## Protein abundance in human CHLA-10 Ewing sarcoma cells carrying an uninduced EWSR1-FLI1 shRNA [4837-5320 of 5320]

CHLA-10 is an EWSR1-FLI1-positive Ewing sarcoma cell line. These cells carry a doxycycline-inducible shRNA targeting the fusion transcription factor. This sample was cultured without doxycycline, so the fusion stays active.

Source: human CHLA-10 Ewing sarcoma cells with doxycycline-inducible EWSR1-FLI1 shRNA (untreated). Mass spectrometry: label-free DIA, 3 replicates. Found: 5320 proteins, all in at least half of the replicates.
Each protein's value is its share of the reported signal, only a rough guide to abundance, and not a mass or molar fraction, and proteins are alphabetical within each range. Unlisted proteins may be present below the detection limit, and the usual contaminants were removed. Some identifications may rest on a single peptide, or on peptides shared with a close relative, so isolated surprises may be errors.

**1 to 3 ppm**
- A1CF
- ABAT
- ABR
- ABRACL
- ADAP2
- AFF4
- AGPAT4
- ALKBH4
- ANKRD13A
- AP3B2
- APH1A
- ARFIP2
- ARHGAP12
- ARHGAP4
- ARHGAP8
- ARHGEF15
- ARID4B
- ARR3
- ASAP3
- ASB6
- ASXL2
- ATP5IF1
- B3GLCT
- BACE2
- BAG4
- BCL2L1
- BNIP3L
- C10orf90
- C19orf47
- C19orf53
- C1orf52
- C1QTNF3
- C2orf76
- C5orf24
- C6orf47
- CAAP1
- CAMK1
- CARD19
- CASP1
- CCDC117
- CCDC137
- CCDC50
- CCDC8
- CCS
- CD151
- CD9
- CDCA8
- CDK2AP1
- CENPB
- CFAP74
- CGNL1
- CHD7
- CHEK1
- CHML
- CIR1
- CIZ1
- CLEC14A
- CLN3
- CLN6
- CLU
- COMMD10
- CORO2A
- CPB2
- CRADD
- CRIP1
- CRIPT
- CTIF
- DAB1
- DAG1
- DCAF5
- DCDC2
- DFFB
- DGKA
- DGLUCY
- DGUOK
- DMAC2L
- DNAJC30
- DNASE1L1
- DNTTIP1
- DOLK
- DOP1B
- DTNBP1
- DUSP23
- EIF1
- ELAVL2
- ELP6
- EML2
- EPC1
- EPHA3
- ERCC3
- ETNK1
- FAM47A
- FARS2
- FAT1
- FBXO21
- FBXO30
- FER
- FHIP2A
- FHL3
- FKBP14
- FLI1
- FMC1
- FOXJ3
- GABARAP
- GABARAPL1
- GALNS
- GARIN4
- GDAP2
- GEMIN8
- GFM2
- GFRA2
- GINS3
- GIPC2
- GLMP
- GLT8D1
- GLYATL1
- GMEB1
- GMPR
- GOSR1
- GPAT3
- GPR107
- GSDMD
- GTF2H4
- GZMM
- H1-2
- HSD17B7
- ICAM5
- IFITM3
- IFT74
- INTS4
- IRS1
- JAM2
- KCTD10
- KDELR2
- KIAA1143
- KIF1C
- KIF7
- KIFAP3
- KIT
- KLF16
- KYAT1
- LACTB
- LCN2
- LEPR
- LIMS1
- LPGAT1
- LYRM4
- LYSMD1
- MAD2L1BP
- MAP1LC3A
- MAP4K5
- MAZ
- MBD1
- MBD2
- MEA1
- MEST
- MGAM2
- MICAL3
- MICU1
- MLST8
- MPHOSPH6
- MRPL33
- MRS2
- MRTFB
- MSRA
- MTFR1L
- MTX3
- MX2
- MYO19
- MYO3A
- MYO6
- MYO9A
- NACAD
- NAF1
- NAT1
- NBEA
- NCOA4
- NDE1
- NEMP1
- NLRP2
- NME4
- NOL3
- NOTCH1
- NOVA2
- NSUN5
- ONECUT3
- PAG1
- PAM16
- PARS2
- PCDH17
- PCDH7
- PCYOX1L
- PDCD2
- PDSS2
- PEX10
- PGPEP1
- PIP5K1A
- PLSCR3
- PLXDC1
- PMS1
- POGLUT1
- POGLUT3
- POLG2
- POLR2K
- POM121C
- POMGNT2
- POTEJ
- PPP2R5A
- PPP3CB
- PPTC7
- PRKCH
- PRKD3
- PRKRIP1
- PRR12
- PRRX1
- PSD4
- PSTPIP1
- PTP4A2
- PUSL1
- QSOX2
- RAB12
- RAB22A
- RAB27B
- RAB30
- RAB33B
- RAD1
- RB1
- REEP4
- REPIN1
- RETSAT
- RFT1
- RICTOR
- RNPC3
- ROBO1
- RPAP2
- RPIA
- RPP25L
- RPS6KA1
- S100A14
- S100A16
- SASH1
- SCUBE3
- SENP1
- SETD1B
- SETDB1
- SFT2D3
- SFTPC
- SH3BGRL2
- SH3PXD2A
- SLBP
- SLC17A5
- SLC2A1
- SLC38A9
- SLC44A2
- SLMAP
- SMAD1
- SPARC
- SPAST
- SPECC1
- SPIN4
- SRFBP1
- SS18
- STARD9
- STX6
- SYT15
- SYT6
- TAF5L
- TAF7
- TAX1BP3
- TCEAL3
- TCEAL4
- TCP11L1
- TFB1M
- THAP11
- THAP12
- TIPIN
- TM9SF1
- TMEM161A
- TMEM179B
- TMEM256
- TMEM259
- TMEM35A
- TMEM50A
- TMEM68
- TRAF2
- TRAPPC11
- TRAPPC2L
- TRHDE
- TRIQK
- TRMT11
- TRMT61B
- TRUB1
- TSPAN13
- TSPAN3
- TST
- TTC4
- TTI2
- TXN2
- TYROBP
- UBE2E3
- UBE2J1
- UBE3B
- UQCRH
- URGCP
- USP22
- USP33
- USP54
- VPS26C
- VTI1A
- WASH6P
- WASHC2A
- WDR35
- WDR54
- WDR7
- WDSUB1
- WFS1
- YIPF6
- ZBTB10
- ZBTB8OS
- ZFPL1
- ZFX
- ZFYVE26
- ZMAT2
- ZNF217
- ZNF292
- ZNF384
- ZNF618
- ZNF800
- ZSCAN18

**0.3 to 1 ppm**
- AEBP1
- AFF1
- AHR
- AP5B1
- ARHGEF10
- ARMCX6
- BMI1
- BNIP2
- CASP9
- CCDC59
- CCNDBP1
- CD248
- CD58
- CDH6
- CEBPG
- CEP43
- CHL1
- CKS1B
- COX15
- CPN1
- CUL7
- DENND6A
- DGKB
- DTL
- EBAG9
- ELOVL2
- EML3
- EPN2
- ETV6
- FAM83B
- FGD3
- GABPB1
- GM2A
- GPR180
- GTPBP6
- GXYLT1
- HACD2
- HAUS3
- HEMK2
- ING1
- IQCA1L
- ITGA2B
- IVL
- JARID2
- KCT2
- KIN
- KRT19
- KSR1
- LEPROT
- LIMD2
- MALT1
- MAST3
- MAU2
- MCL1
- MIX23
- MTERF4
- MTFR2
- MTHFSD
- NAA40
- NFIA
- NFKBIA
- NOS3
- OSBPL6
- OTC
- P3H4
- PARD6B
- PCGF6
- PGGT1B
- PHKA1
- PI4K2B
- PIAS1
- PIAS2
- PIAS4
- PLXNA3
- PPP1R2
- PPT2
- PRDM10
- PRKAB2
- PTGR3
- RAB27A
- RAD17
- RBPMS
- RGP1
- RNF170
- RNF181
- RPAP1
- SALL2
- SBF2
- SEMA3A
- SERPINB8
- SHROOM2
- SIRT6
- SIX5
- SLC25A17
- SLC25A44
- SLC37A3
- SLC39A14
- SLC39A9
- SLC43A3
- SLC48A1
- SMAD3
- SMG5
- SMIM11
- SNF8
- SNX24
- SP100
- SP2
- SPACA9
- ST6GALNAC1
- STUM
- SUPT3H
- TIMM17A
- TINF2
- TMED3
- TNIK
- TRAPPC6B
- TTC38
- UQCC6
- VRK3
- WDR83
- WWP2
- ZBTB25
- ZC2HC1A
- ZC3H8
- ZNF358
- ZNF609
- ZNF710
- ZSWIM9

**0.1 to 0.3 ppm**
- A2ML1
- ANO10
- AP5Z1
- ATG4A
- BEND3
- C4A
- CCNA2
- DHRS4
- DHX32
- GTF3A
- HEATR5A
- KATNBL1
- MED31
- MIEF1
- PATZ1
- PGS1
- PODXL2
- PRPF18
- SAP25
- TIMM23
- TLK1
- TRIM67
- UBE2E2
- ZFHX4

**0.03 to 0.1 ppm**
- APBA1
- ZNF629

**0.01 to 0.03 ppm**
- SMPX